SCO1116 – Secreted protein, Streptomyces coelicolor

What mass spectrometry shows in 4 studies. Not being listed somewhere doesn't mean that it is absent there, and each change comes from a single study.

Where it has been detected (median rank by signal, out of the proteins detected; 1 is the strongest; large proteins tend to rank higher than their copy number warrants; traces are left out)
- cultured cells  rank 560 of 1900 (4 studies, 280 to 920)

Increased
- strain 2H1I vs wild type [Streptomyces coelicolor colonies grown on SFM agar]: 1.6× (n=3)

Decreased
- M1152 vs M145 at 33 h after inoculation [mycelium of Streptomyces coelicolor M1152 from batch fermentations vs mycelium of Streptomyces coelicolor M145 from batch fermentations]: 1.6× (n=3)